Photosystem II D2 protein (psbD_1) in Zea mays [A0A1X7YHF7]

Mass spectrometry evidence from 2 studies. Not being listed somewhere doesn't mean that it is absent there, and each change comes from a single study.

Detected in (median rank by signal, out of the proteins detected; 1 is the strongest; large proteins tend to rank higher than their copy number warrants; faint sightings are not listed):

leaf	rank 160 of 1500 (1 study)
leaf (Zea mays with Bipolaris maydis)	rank 240 of 680 (1 study)

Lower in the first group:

PEG osmotic stress vs control in tolerant line, in leaves of popcorn maize seedlings of the osmotic-tolerant inbred line 1824-2: 3.7-fold (n=3)
PEG osmotic stress vs control in sensitive line, in leaves of popcorn maize seedlings of the osmotic-sensitive inbred line 1877-3: 8-fold (n=3)